# Pseudomonas aeruginosa PA3122 Probable transcriptional regulator

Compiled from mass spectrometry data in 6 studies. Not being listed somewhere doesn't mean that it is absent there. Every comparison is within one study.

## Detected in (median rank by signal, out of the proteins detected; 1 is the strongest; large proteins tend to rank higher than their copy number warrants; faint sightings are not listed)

cultured cells  rank 2200 of 3800 (4 studies, 1700 to 2500)
cultured cells (Pseudomonas aeruginosa with Pseudomonas phage WCHPA-P1)  rank 2300 of 3400 (1 study)
cultured cells (Pseudomonas aeruginosa with Pseudomonas phage phiKZ)  rank 2300 of 3300 (1 study)

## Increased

Pseudomonas aeruginosa cultured in LB medium to early stationary phase | oxaborole-resistant mutant 10 vs wild type | 1.7× (n=4)
Pseudomonas aeruginosa cultured in LB medium to early stationary phase | oxaborole-resistant mutant 11 vs wild type | 1.8× (n=4)